# LOC106570911 Serum albumin 2-like in Salmo salar

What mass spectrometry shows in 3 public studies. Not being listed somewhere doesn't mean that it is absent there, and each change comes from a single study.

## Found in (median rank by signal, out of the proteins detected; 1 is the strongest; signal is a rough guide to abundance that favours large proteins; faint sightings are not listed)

blood plasma: rank 75 of 370 (1 study)
blood serum: rank 110 of 440 (1 study)
pituitary gland: rank 2200 of 9400 (1 study)
telencephalon: rank 3800 of 9700 (1 study)
optic tectum: rank 4800 of 9400 (1 study)
medulla oblongata: rank 5100 of 9100 (1 study)
cerebellum: rank 5200 of 9300 (1 study)